# ARL2BP, ADP-ribosylation factor-like protein 2-binding protein, Homo sapiens [Q9Y2Y0] (entries 1 to 185 of 370)

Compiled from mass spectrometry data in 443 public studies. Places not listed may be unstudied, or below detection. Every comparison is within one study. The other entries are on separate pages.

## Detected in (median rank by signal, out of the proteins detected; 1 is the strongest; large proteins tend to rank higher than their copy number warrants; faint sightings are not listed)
- anterior lens capsule: rank 88 of 5500 (1 study)
- differentiated neurons: rank 920 of 3200 (1 study)
- NCI-H2030 cells: rank 1300 of 6200 (1 study)
- cerebral organoids: rank 1600 of 6800 (3 studies, 1400 to 3600)
- telencephalic organoids: rank 1500 of 5900 (1 study)
- neuroepithelial stem cells: rank 1100 of 3200 (1 study)
- mobilized peripheral blood CD34+ cells: rank 1800 of 8300 (1 study)
- neural stem cells: rank 2000 of 8400 (2 studies, 1700 to 2400)
- EBC-1 cells: rank 1600 of 5000 (2 studies, 1600 to 1700)
- leukemic stem/progenitor cells: rank 2000 of 7800 (1 study)
- MFM223 and MDA-MB-231 cells: rank 2000 of 6900 (1 study)
- lentoid bodies: rank 2200 of 8700 (1 study)
- glioblastoma cells: rank 2000 of 6900 (2 studies, 1800 to 2200)
- T-REx-293 cells: rank 2300 of 8900 (1 study)
- double-positive cells: rank 2000 of 5800 (1 study)
- lymphoma cell lines: rank 2500 of 9100 (1 study)
- EA.hy926 cells: rank 2300 of 7900 (2 studies, 2300 to 2400)
- pancreatic stellate cells: rank 1800 of 4200 (1 study)
- synovial fibroblasts: rank 1700 of 4100 (2 studies, 1400 to 2100)
- iPSC-derived midbrain dopaminergic neurons: rank 2300 of 6800 (2 studies, 1600 to 3000)
- differentiated neural progenitor cells: rank 2100 of 5900 (1 study)
- neural progenitor cells: rank 2400 of 7300 (3 studies, 2000 to 4500)
- MelJuSo cells: rank 2300 of 6700 (1 study)
- AC16 cells: rank 2300 of 6500 (2 studies, 1900 to 2700)
- neurons: rank 2200 of 5800 (1 study)
- naive T cells: rank 2100 of 5400 (1 study)
- Merkel cell carcinoma xenograft tumor (Homo sapiens with Mus musculus): rank 3000 of 11000 (1 study)
- IMR-90 cells: rank 2600 of 7500 (1 study)
- Panc 10.05 cells: rank 2200 of 5500 (1 study)
- T cells: rank 1600 of 2900 (2 studies, 1300 to 1900)
- bone marrow mesenchymal stromal cells: rank 2300 of 5800 (1 study)
- jejunal enteroids: rank 2500 of 6700 (1 study)
- LPS141 cells: rank 2500 of 6600 (1 study)
- RKO cells: rank 2600 of 7000 (3 studies, 2100 to 2600)
- endothelial colony forming cells: rank 2800 of 8300 (1 study)
- iPSC-derived dopaminergic neurons: rank 2900 of 8800 (1 study)
- stem cell-derived islets: rank 2100 of 4700 (1 study)
- SW480 cells: rank 2800 of 7700 (4 studies, 2100 to 5000)
- DU145 cells: rank 2500 of 6200 (2 studies, 2400 to 2500)
- memory T cells: rank 2400 of 5500 (1 study)
- prostate tumor orthograft (Homo sapiens with Mus musculus): rank 1800 of 3000 (1 study)
- kidney organoids: rank 1900 of 3400 (1 study)
- H1299 cells: rank 2800 of 7300 (3 studies, 1600 to 3600)
- skin fibroblasts: rank 2500 of 5700 (3 studies, 630 to 2500)
- AMO-1 cells: rank 2400 of 5300 (1 study)
- Jurkat cells: rank 2700 of 6500 (11 studies, middle half 2100 to 2900)
- HAP1 cells: rank 2800 of 7100 (8 studies, middle half 2500 to 3600)
- DLD-1 cells: rank 3200 of 8900 (3 studies, 2500 to 4900)
- pancreatic cancer cells: rank 2800 of 7000 (2 studies, 1800 to 3900)
- glioma stem cells: rank 3100 of 8500 (2 studies, 2700 to 3600)
- HEK293T cells: rank 2800 of 6700 (22 studies, middle half 2500 to 3200)
- HMEC-1 cells: rank 2000 of 3300 (1 study)
- MRC-5 cells: rank 2000 of 3500 (1 study)
- dermal fibroblasts: rank 2600 of 5800 (6 studies, 2100 to 4400)
- colorectal cancer organoids: rank 2800 of 6400 (1 study)
- iPSC-derived neurons: rank 2900 of 6900 (3 studies, 2500 to 3600)
- cervical squamous cell carcinoma cells: rank 2800 of 6300 (1 study)
- skin: rank 2300 of 4200 (2 studies, 2000 to 2500)
- iPSC-derived myoblasts: rank 2700 of 5700 (1 study)
- hTERT RPE-1 cells: rank 3100 of 7800 (2 studies, 2500 to 3800)
- HMy2.C1R cells: rank 3100 of 7700 (1 study)
- SaOS-2 cells: rank 2600 of 5400 (2 studies, 2500 to 2800)
- NLF cells: rank 2200 of 3600 (1 study)
- HEK293 cells: rank 3000 of 7000 (27 studies, middle half 2000 to 3800)
- H460 cells: rank 2900 of 6500 (1 study)
- skin organoid epidermis: rank 3000 of 7100 (1 study)
- A431 cells: rank 2900 of 6200 (2 studies, 2700 to 3100)
- PSN1 cells: rank 3400 of 8900 (1 study)
- A549 cells (Homo sapiens with Influenza A virus): rank 3100 of 7300 (2 studies, 2800 to 3400)
- stem cell-derived cardiomyocyte aggregates: rank 2300 of 4000 (1 study)
- hepatic progenitor cells: rank 2100 of 3400 (1 study)
- NCI-H292 cells: rank 2800 of 6000 (1 study)
- MM.1S cells: rank 3000 of 6800 (5 studies, 2200 to 4900)
- BT-20 cells: rank 2300 of 4000 (1 study)
- colon cancer cells: rank 2900 of 6100 (1 study)
- myocardium: rank 2900 of 6000 (1 study)
- JHOC-5 cells: rank 3100 of 6900 (2 studies, 3000 to 3200)
- HCT116 cells: rank 3100 of 6700 (16 studies, middle half 2800 to 3800)
- SNU-387 cells: rank 3000 of 6300 (2 studies, 2700 to 3300)
- myotubes: rank 2600 of 4800 (1 study)
- LX-2 cells: rank 3200 of 7300 (2 studies)
- HaCaT cells: rank 3600 of 9000 (2 studies, 3300 to 3900)
- peripheral blood mononuclear cells: rank 3100 of 6600 (1 study)
- pancreatic duct-like organoids: rank 2400 of 3900 (1 study)
- MOLT-4 cells: rank 3000 of 6100 (1 study)
- gingival fibroblasts (Homo sapiens with Human alphaherpesvirus 1): rank 2700 of 5200 (1 study)
- A549-ACE2 cells (Homo sapiens with Severe acute respiratory syndrome-related coronavirus): rank 2900 of 5700 (1 study)
- NCI-H1975 cells: rank 3400 of 7900 (1 study)
- brain microvascular endothelial cells: rank 3100 of 6500 (2 studies, 2600 to 3600)
- Flp-In T-REx 293 cells: rank 3500 of 8300 (1 study)
- BLM cells: rank 3400 of 7700 (1 study)
- HUVEC: rank 3600 of 8500 (3 studies, 3100 to 3800)
- induced neurons: rank 3000 of 5900 (3 studies, 2200 to 3800)
- SUM159PT cells: rank 2800 of 5400 (2 studies, 2300 to 3400)
- colon organoids: rank 3200 of 6800 (1 study)
- cholangiocytes: rank 3400 of 7500 (1 study)
- NCI-H660 cells: rank 3800 of 9500 (1 study)
- RPE1 cells: rank 2600 of 4600 (3 studies, 2100 to 3800)
- HepG2 cells: rank 3400 of 7400 (14 studies, middle half 2700 to 4100)
- SW620 cells: rank 3200 of 6800 (3 studies, 2100 to 5500)
- LNCaP cells: rank 3100 of 6400 (4 studies, 2500 to 3700)
- 22Rv1 cells: rank 2900 of 5600 (6 studies, 1700 to 3600)
- microglia: rank 3300 of 7200 (1 study)
- SK-N-BE(2) cells: rank 3200 of 6800 (2 studies, 2600 to 3800)
- HFF-1 cells: rank 3200 of 6500 (2 studies, 2500 to 3800)
- embryoid bodies: rank 2700 of 4700 (1 study)
- vertebra bone marrow: rank 2900 of 5400 (1 study)
- U-87 MG cells: rank 3400 of 7400 (1 study)
- MIA PaCa-2 cells: rank 3100 of 6100 (7 studies, 2200 to 3900)
- blood outgrowth endothelial cells: rank 3700 of 8300 (1 study)
- KM12SM cells: rank 3300 of 6700 (1 study)
- keratinocytes: rank 2500 of 4000 (1 study)
- placenta barrier model: rank 3400 of 7000 (1 study)
- MCF10A cells: rank 3500 of 7400 (3 studies, 3200 to 4300)
- cardiac endothelial cells: rank 3700 of 8400 (1 study)
- SK-MEL-2 cells: rank 3300 of 6600 (1 study)
- BxPC-3 cells: rank 2400 of 3400 (1 study)
- myoblasts: rank 2400 of 3400 (1 study)
- Huh7 xenograft tumor (Homo sapiens with Mus musculus): rank 2700 of 4400 (1 study)
- K562 cells: rank 3400 of 6900 (14 studies, middle half 3100 to 3800)
- A549 cells: rank 3500 of 7400 (16 studies, middle half 3000 to 4000)
- RCC4 cells: rank 3200 of 6300 (1 study)
- iPSC-derived cardiomyocytes: rank 3300 of 6500 (3 studies, 2800 to 5700)
- BeWo b30 cells: rank 2600 of 4000 (1 study)
- N/TERT keratinocytes: rank 2800 of 4700 (1 study)
- aortic endothelial cells: rank 3200 of 6100 (2 studies, 2500 to 4000)
- LS1034 cells: rank 3700 of 7900 (1 study)
- U2OS cells: rank 3400 of 6700 (7 studies, 2100 to 5000)
- A375 cells: rank 3400 of 6500 (8 studies, middle half 2900 to 3800)
- brain endothelial cells: rank 3900 of 8500 (1 study)
- KGN cells: rank 2700 of 4200 (2 studies, 2300 to 3200)
- BT-474 cells: rank 3700 of 8000 (2 studies, 2800 to 4700)
- jejunal enterocytes: rank 3300 of 6200 (1 study)
- A549-ACE2 cells (Homo sapiens with Severe acute respiratory syndrome coronavirus 2): rank 3100 of 5400 (2 studies, 2800 to 3400)
- liver endothelial cells: rank 3900 of 8400 (1 study)
- Ramos cells: rank 3400 of 6600 (3 studies, 2500 to 3500)
- MDA-MB-415 cells: rank 2700 of 4000 (1 study)
- A549 cells (Homo sapiens with Influenza B virus): rank 3100 of 5300 (1 study)
- medulloblastoma: rank 3700 of 7700 (2 studies, 2900 to 4500)
- WM239A cells: rank 3600 of 7200 (1 study)
- umbilical vein endothelial cells: rank 3300 of 5900 (3 studies, 1700 to 3900)
- KM12C cells: rank 3500 of 6800 (1 study)
- lung endothelial cells: rank 4000 of 8500 (1 study)
- SKOV3-IP1 cells: rank 3400 of 6300 (1 study)
- A549-ACE2 cells: rank 3000 of 4700 (2 studies, 2700 to 3200)
- A549-hACE2 cells: rank 3500 of 6700 (1 study)
- JeKo-1 cells: rank 3200 of 5500 (1 study)
- A549-hACE2 cells (Homo sapiens with Severe acute respiratory syndrome coronavirus 2): rank 3500 of 6700 (1 study)
- mesenchymal stem cells: rank 3200 of 5400 (2 studies, 2100 to 4300)
- MV4-11 cells: rank 4000 of 8400 (2 studies, 3600 to 4300)
- iPSC-derived neuronal cells: rank 3800 of 7600 (1 study)
- U251 cells: rank 3600 of 6600 (2 studies, 2000 to 5100)
- kidney endothelial cells: rank 4000 of 8500 (1 study)
- lung microvascular endothelial cells: rank 3000 of 4600 (1 study)
- PC-3 cells: rank 3800 of 7200 (4 studies, 2200 to 4500)
- SK-MEL-147 cells: rank 4000 of 8000 (1 study)
- BE(2)-C cells: rank 3800 of 7400 (1 study)
- embryonic stem cells: rank 4300 of 9300 (2 studies, 3600 to 5000)
- A375R cells: rank 3300 of 5600 (1 study)
- Flp-In 293 cells: rank 3900 of 7700 (1 study)
- HCT-15 cells: rank 3300 of 5400 (1 study)
- PNT1A cells: rank 3300 of 5300 (1 study)
- SW1990 cells: rank 3800 of 7000 (1 study)
- adrenal gland: rank 3700 of 6900 (2 studies, 3100 to 4400)
- HMC3 cells: rank 4100 of 8200 (1 study)
- H441 cells: rank 4000 of 7700 (2 studies, 2800 to 5100)
- NALM-6 cells: rank 4100 of 8100 (1 study)
- skin tumor: rank 3700 of 6500 (1 study)
- SH-SY5Y cells: rank 3900 of 7500 (10 studies, middle half 2900 to 4500)
- intestinal epithelial cell monolayers: rank 3400 of 5500 (1 study)
- OECM-1 cells: rank 3700 of 6700 (1 study)
- PANC-1 cells: rank 4000 of 7800 (3 studies, 3700 to 5200)
- breast: rank 3900 of 7300 (1 study)
- coronary artery endothelial cells: rank 3200 of 4800 (2 studies, 3100 to 3300)
- jejunal mucosa: rank 3700 of 6400 (1 study)
- temporal cortex: rank 3200 of 4800 (2 studies, 2900 to 3500)
- left ventricle: rank 3800 of 6700 (2 studies)
- QBI-293 cells: rank 3900 of 7000 (1 study)
- iPSC-derived cardiac cells: rank 3900 of 6800 (1 study)
- foreskin fibroblasts: rank 3200 of 4800 (1 study)
- GAMG cells: rank 3900 of 7000 (2 studies, 3800 to 4000)
- A673 cells: rank 3600 of 5900 (2 studies, 3400 to 3800)
- ERα-CALUX cells: rank 3200 of 4700 (1 study)
- cortical organoids: rank 3300 of 4900 (3 studies, 2900 to 4100)
- Caco-2 cells (Homo sapiens with Severe acute respiratory syndrome coronavirus 2): rank 3700 of 6300 (2 studies, 2900 to 4500)